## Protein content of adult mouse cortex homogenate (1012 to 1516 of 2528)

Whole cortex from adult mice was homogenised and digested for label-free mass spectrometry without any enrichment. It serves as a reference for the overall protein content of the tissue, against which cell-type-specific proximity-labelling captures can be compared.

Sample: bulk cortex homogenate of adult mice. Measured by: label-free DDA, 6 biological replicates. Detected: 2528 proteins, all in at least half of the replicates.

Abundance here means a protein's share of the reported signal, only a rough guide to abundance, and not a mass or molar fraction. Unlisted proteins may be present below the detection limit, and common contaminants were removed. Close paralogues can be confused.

Them4: 130 ppm; Sms: 130 ppm; Tpr: 130 ppm; Prpsap2: 130 ppm; Fn3krp: 130 ppm; Tom1l2: 130 ppm; Mrpl12: 130 ppm; Yars1: 130 ppm; Dnaja2: 130 ppm; Thop1: 130 ppm; Dpp10: 130 ppm; Sh3bgrl2: 130 ppm; Dpp6: 130 ppm; Pdia6: 130 ppm; Ttn: 130 ppm; Strap: 130 ppm; Srsf2: 130 ppm; Eif4b: 130 ppm; Rheb: 130 ppm; Mt3: 130 ppm; Aqp4: 130 ppm.
Gna11: 130 ppm; Akr7a2: 130 ppm; Hapln4: 120 ppm; Chchd6: 120 ppm; Slc4a4: 120 ppm; Gnaz: 120 ppm; Atp8a1: 120 ppm; Serbp1: 120 ppm; Gng12: 120 ppm; Paics: 120 ppm; Eif4e: 120 ppm; Manf: 120 ppm; Srcin1: 120 ppm; Hspa2: 120 ppm; Aldh1a1: 120 ppm; Dynlt3: 120 ppm; Cops2: 120 ppm; Aldh9a1: 120 ppm; Adss1: 120 ppm; Septin9: 120 ppm; Ppm1h: 120 ppm.
Setd7: 120 ppm; Gng13: 120 ppm; Tmem65: 120 ppm; Rps15: 120 ppm; Mapk10: 120 ppm; Gdap1l1: 120 ppm; Rab5b: 120 ppm; Hexb: 120 ppm; Cacna2d1: 120 ppm; Hsd17b12: 120 ppm; Isoc2a: 120 ppm; Ddx5: 120 ppm; Rbx1: 120 ppm; Adam22: 120 ppm; Rpn1: 120 ppm; Farsb: 120 ppm; Srsf1: 120 ppm; Add3: 120 ppm; Acsl6: 120 ppm; Gmpr: 120 ppm; Hyou1: 120 ppm.
Itpka: 120 ppm; Naxd: 120 ppm; Uba3: 120 ppm; Rock2: 120 ppm; Tpd52: 120 ppm; Wdr7: 120 ppm; Dync1li1: 120 ppm; Ykt6: 120 ppm; Aifm1: 120 ppm; Mat2b: 120 ppm; Rufy3: 120 ppm; Rpl35a: 120 ppm; Ddb1: 120 ppm; Lypla2: 120 ppm; Rpl36a: 120 ppm; Grk2/Grk3: 120 ppm; Arhgap1: 120 ppm; Cd200: 120 ppm; Guk1: 120 ppm; Ogt: 120 ppm; Arfgap1: 120 ppm.
Scrn3: 110 ppm; Pcdh1: 110 ppm; Gcsh: 110 ppm; Psmc2: 110 ppm; Ncs1: 110 ppm; Dctn3: 110 ppm; Kbtbd11: 110 ppm; Ubqln1: 110 ppm; Pls3: 110 ppm; Pfdn2: 110 ppm; Atl1: 110 ppm; Tbcb: 110 ppm; Psmd7: 110 ppm; Ak3: 110 ppm; Pfdn4: 110 ppm; Trim2: 110 ppm; Golgb1: 110 ppm; Dlg1: 110 ppm; Tbca: 110 ppm; Cops5: 110 ppm; Lmna: 110 ppm.
Sri: 110 ppm; Gprin1: 110 ppm; Osbp: 110 ppm; Gsto1: 110 ppm; G3bp2: 110 ppm; Pi4ka: 110 ppm; Pfdn6: 110 ppm; Ass1: 110 ppm; Ttyh1: 110 ppm; Ctnna2: 110 ppm; Snx3: 110 ppm; Hsbp1: 110 ppm; Blvra: 110 ppm; Pnp: 110 ppm; Me3: 110 ppm; Erp29: 110 ppm; Ube2o: 110 ppm; Mff: 110 ppm; Macrod1: 110 ppm; Tbc1d10c: 110 ppm; Plec: 110 ppm.
Lypla1: 110 ppm; Rps10: 110 ppm; Epb41l2: 110 ppm; Ganab: 110 ppm; Mpp2: 110 ppm; Gpr158: 110 ppm; Psmc3: 110 ppm; Nrxn3: 110 ppm; Atp1b3: 110 ppm; Sgta: 110 ppm; Cds2: 110 ppm; Nceh1: 110 ppm; L1cam: 110 ppm; Cyb5a: 110 ppm; Chchd2: 110 ppm; Mtx2: 110 ppm; Farsa: 110 ppm; Rnpep: 110 ppm; Elavl4/Elavl2: 110 ppm; Rab35: 110 ppm; Cbr3: 100 ppm.
Nae1: 100 ppm; Arhgef28: 100 ppm; Ube2m: 100 ppm; Rab18: 100 ppm; Kras: 100 ppm; Maob: 100 ppm; Wdr54: 100 ppm; Dazap1: 100 ppm; Rpl28: 100 ppm; Rps21: 100 ppm; Dnpep: 100 ppm; Tpp2: 100 ppm; C1qc: 100 ppm; Polr2m: 100 ppm; Ehd1: 100 ppm; Gsk3a: 100 ppm; Eif2s1: 100 ppm; Calu: 100 ppm; Gpx1: 100 ppm; Sarnp: 100 ppm; Acot9: 100 ppm.
Epha4: 100 ppm; Apoo: 100 ppm; Dync1li2: 100 ppm; Gas7: 100 ppm; Cyria: 100 ppm; Gad1: 100 ppm; Slc6a17: 100 ppm; Ndrg4: 100 ppm; Psmd1: 100 ppm; Gnas: 100 ppm; Septin4: 100 ppm; Slc1a4: 100 ppm; Ppt1: 100 ppm; Rab3b: 100 ppm; Lingo1: 100 ppm; Tpp1: 100 ppm; Snrpd1: 100 ppm; Clip1: 100 ppm; Grm3: 100 ppm; Acsf2: 100 ppm; Nmt1: 99 ppm.
Samm50: 99 ppm; Cbx3: 99 ppm; Nrn1: 98 ppm; Tsfm: 98 ppm; Ap1m1: 98 ppm; Akr1b10: 98 ppm; Anp32b: 98 ppm; Slc2a1: 98 ppm; Glrx5: 98 ppm; Ndufb6: 97 ppm; Pnpo: 97 ppm; Pkia: 97 ppm; Hnrnpul2: 97 ppm; Get3: 97 ppm; Denr: 97 ppm; Gstz1: 97 ppm; Snrpb/Snrpn: 97 ppm; Stam: 96 ppm; Nampt: 96 ppm; Rab5a: 96 ppm; Rbbp4: 96 ppm.
Clip2: 96 ppm; Mcts1/Mcts2: 96 ppm; Fdps: 96 ppm; Syncrip: 96 ppm; Eri3: 96 ppm; Mapre1: 96 ppm; Wdr37: 96 ppm; Prkar1a: 96 ppm; Flot2: 96 ppm; Nucks1: 96 ppm; Nptx1: 96 ppm; Wipf3: 95 ppm; Coq9: 95 ppm; Synpr: 95 ppm; Psmd3: 95 ppm; Snrpd2: 95 ppm; Psmd6: 95 ppm; Cspg5: 95 ppm; Stk32c: 95 ppm; Q91V76 (Ester hydrolase C11orf54 homolog): 95 ppm; Cntnap1: 94 ppm.
Adprh: 94 ppm; Pgls: 94 ppm; Pspc1: 94 ppm; Iqsec1: 94 ppm; Myh9: 94 ppm; Cuta: 94 ppm; Psmc6: 94 ppm; Ahsa1: 94 ppm; G6pdx: 93 ppm; Klc1: 93 ppm; Cyth2: 93 ppm; Fahd1: 93 ppm; Ndrg3: 93 ppm; Fkbp4: 92 ppm; Phactr1: 92 ppm; Anxa7: 92 ppm; Dpp3: 92 ppm; Nudt21: 92 ppm; Ethe1: 91 ppm; Exog: 91 ppm; Pip4k2a: 91 ppm.
Uchl3/Uchl4: 91 ppm; Uba2: 91 ppm; Twf1: 91 ppm; Vps26a: 91 ppm; Eif4a1: 91 ppm; Mecp2: 91 ppm; Psmc4: 91 ppm; Hp1bp3: 90 ppm; Acadm: 90 ppm; Cops4: 90 ppm; Rabggtb: 90 ppm; C1qb: 90 ppm; Cadm4: 90 ppm; Gnal: 90 ppm; Alyref/Alyref2: 90 ppm; Mccc1: 90 ppm; Ccdc168: 90 ppm; Eif3g: 90 ppm; Tsr2: 89 ppm; Acsbg1: 89 ppm; Gclc: 89 ppm.
Lsm8: 88 ppm; Nudt2: 88 ppm; Gspt1: 88 ppm; Cops7a: 88 ppm; Ssb: 88 ppm; Mthfd1: 88 ppm; Cacybp: 88 ppm; Mgll: 88 ppm; Lactb: 88 ppm; Ngef: 88 ppm; Tars1: 88 ppm; Hpcal1: 88 ppm; Nudt11: 88 ppm; Cenpv: 88 ppm; Nfu1: 87 ppm; Rpn2: 87 ppm; Rap1gap: 87 ppm; Fbxl16: 87 ppm; Trim28: 87 ppm; Arl6ip5: 87 ppm; Pmm1: 87 ppm.
Pcyox1: 87 ppm; Ap3d1: 87 ppm; Sparcl1: 87 ppm; Srsf4: 87 ppm; Ewsr1: 86 ppm; Adissp: 86 ppm; Firrm: 86 ppm; Rasal1: 86 ppm; Timm10: 86 ppm; Eif2s3x/Eif2s3y: 86 ppm; Vgf: 86 ppm; Ap1g1: 86 ppm; Cab39: 86 ppm; Rpl36: 86 ppm; Ahcyl2: 86 ppm; Cops6: 85 ppm; Hnrnph2: 85 ppm; Adam23: 85 ppm; Ap3m2: 85 ppm; Eprs1: 85 ppm; Sar1a: 85 ppm.
Kctd12: 85 ppm; Eipr1: 85 ppm; Acsl1: 85 ppm; Hsd17b4: 85 ppm; Ppp1r21: 84 ppm; Clu: 84 ppm; Snx1: 84 ppm; Kctd16: 84 ppm; Gja1: 84 ppm; Cops3: 84 ppm; Abr: 84 ppm; Pycr3: 84 ppm; Git1: 84 ppm; Psmd11: 84 ppm; Ppp2r5e: 84 ppm; Cnbp: 84 ppm; Sugt1: 83 ppm; RO60: 83 ppm; Hmga1: 83 ppm; Fermt2: 83 ppm; Cnpy2: 83 ppm.
Gmps: 83 ppm; Gk: 83 ppm; Akr1e2: 82 ppm; Rnh1: 82 ppm; Kif2a: 82 ppm; Rps26: 82 ppm; Ap3b2: 82 ppm; Dync1i2: 82 ppm; Pde1a: 82 ppm; Sec14l2: 82 ppm; Vcl: 82 ppm; Ptpn11: 81 ppm; Etfdh: 81 ppm; Sord: 81 ppm; Dcps: 81 ppm; Scn1b: 81 ppm; Glrx3: 81 ppm; Rpl32: 81 ppm; Pcyt2: 81 ppm; Khdrbs3: 81 ppm; Ilf2: 81 ppm.
Abhd12: 81 ppm; Prpf19: 80 ppm; Ak4: 80 ppm; Myef2: 80 ppm; Cops8: 80 ppm; Comt: 80 ppm; Acad9: 80 ppm; Txnrd1: 80 ppm; Tmed10: 80 ppm; Serpinb6: 80 ppm; Aspa: 79 ppm; Ppp1r2: 79 ppm; Fth1: 79 ppm; Pdcd6: 79 ppm; Abi1: 79 ppm; Scg2: 79 ppm; Capn2: 79 ppm; Ube2i: 79 ppm; Adss2: 79 ppm; Appl1: 79 ppm; Cacng8: 79 ppm.
Atxn10: 79 ppm; Strn: 78 ppm; Fam136a: 78 ppm; Mark1: 78 ppm; Ipo7: 78 ppm; Rogdi: 78 ppm; Cirbp: 78 ppm; Rab6a: 78 ppm; Tsn: 78 ppm; Camk1d: 78 ppm; Lrpap1: 78 ppm; Rbfox2/Rbfox1: 78 ppm; Selenbp1/Selenbp2: 78 ppm; Mtarc2: 78 ppm; Nfs1: 78 ppm; Nit2: 77 ppm; Tuba8: 77 ppm; Uba5: 77 ppm; Cdv3: 77 ppm; Alg2: 77 ppm; Psmd8: 77 ppm.
Mien1: 77 ppm; Csde1: 77 ppm; Sgtb: 77 ppm; Clpp: 77 ppm; Psmd14: 76 ppm; Grpel1: 76 ppm; Tra2b: 76 ppm; Caprin1: 76 ppm; Nono: 76 ppm; Agap3: 76 ppm; Slc17a6: 76 ppm; Hmox2: 75 ppm; Snap47: 75 ppm; Pfdn1: 75 ppm; Ndrg1: 75 ppm; Ubxn1: 75 ppm; S100a13: 75 ppm; Chmp2a: 75 ppm; Epm2aip1: 75 ppm; Tagln2: 74 ppm; Kcna2: 74 ppm.
Cryl1: 74 ppm; Pepd: 74 ppm; Arsb: 74 ppm; Pdia4: 74 ppm; Bola2: 74 ppm; Fah: 74 ppm; Lmnb1: 74 ppm; Gabrb2: 73 ppm; Mtnd4: 73 ppm; Lmnb2: 73 ppm; Fhl1: 73 ppm; Cntfr: 73 ppm; Slc8a2: 73 ppm; Ddost: 73 ppm; Mob4: 73 ppm; Pgam5: 73 ppm; Kif21a: 73 ppm; Nif3l1: 73 ppm; Agk: 73 ppm; Mmut: 73 ppm; Wdr13: 72 ppm.
RTRAF: 72 ppm; Slc38a3: 72 ppm; Tmx4: 72 ppm; Ank3: 72 ppm; Atp6ap2: 72 ppm; Ppif: 72 ppm; Tmx2: 72 ppm; Lrrc59: 72 ppm; Micos13: 72 ppm; Aimp1: 72 ppm; Plpp3: 72 ppm; Nrxn1: 72 ppm; Numbl: 71 ppm; Hnrnpf: 71 ppm; Impact: 71 ppm; Wipf2: 71 ppm; Mesd: 71 ppm; Hmgcl: 71 ppm; Sec23a: 71 ppm; Cracdl: 71 ppm; Plcxd3: 71 ppm.
Hace1: 71 ppm; Dnajb1: 70 ppm; Dctn4: 70 ppm; Erlin2: 70 ppm; Gria1: 70 ppm; Acadvl: 70 ppm; Pak3: 70 ppm; Chchd4: 70 ppm; H1-0: 70 ppm; Gsn: 70 ppm; Nadk2: 70 ppm; Lonp1: 70 ppm; Eea1: 70 ppm; Ppp1r9a: 70 ppm; Nisch: 70 ppm; Psph: 69 ppm; Gatd1: 69 ppm; Dtymk: 69 ppm; Hspa1b/Hspa1a: 69 ppm; Gps1: 69 ppm; Endod1: 69 ppm.
Eif3j1/Eif3j2: 69 ppm; Rap1gap2: 69 ppm; Ntrk2: 69 ppm; Lsm3: 69 ppm; Snx12: 69 ppm; Gabra1: 69 ppm; Coro7: 69 ppm; Cpne1: 69 ppm; Gpc1: 68 ppm; Rpl18a: 68 ppm; U2af2: 68 ppm; Adsl: 68 ppm; Btbd17: 68 ppm; Lsm2: 68 ppm; Agfg1: 68 ppm; Lrp1: 68 ppm; Rbp1: 68 ppm; Src: 68 ppm; Eloc: 68 ppm; Mcu: 68 ppm; Snd1: 68 ppm.
Txndc5: 68 ppm.